Oryza sativa Os08g0549300 (Acyl carrier protein)

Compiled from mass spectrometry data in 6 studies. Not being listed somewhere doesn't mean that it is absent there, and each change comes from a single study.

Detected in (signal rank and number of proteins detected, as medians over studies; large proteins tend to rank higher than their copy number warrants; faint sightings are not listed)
- seed	rank 460 of 6000 (1 study)
- leaf	rank 840 of 7700 (2 studies, 300 to 1400)
- seedling	rank 940 of 4200 (1 study)
- shoot	rank 1100 of 4300 (1 study)
- shoot (Oryza sativa with Rhizoctonia solani)	rank 1100 of 4300 (1 study)
- cultured cells	rank 1100 of 1900 (1 study)

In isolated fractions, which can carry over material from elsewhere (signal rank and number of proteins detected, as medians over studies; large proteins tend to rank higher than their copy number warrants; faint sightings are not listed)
- mature grain, starch granules	rank 110 of 1200 (1 study)

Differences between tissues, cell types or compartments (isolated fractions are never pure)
- Oryza sativa; seed vs leaf: 4.2-fold higher (n=3)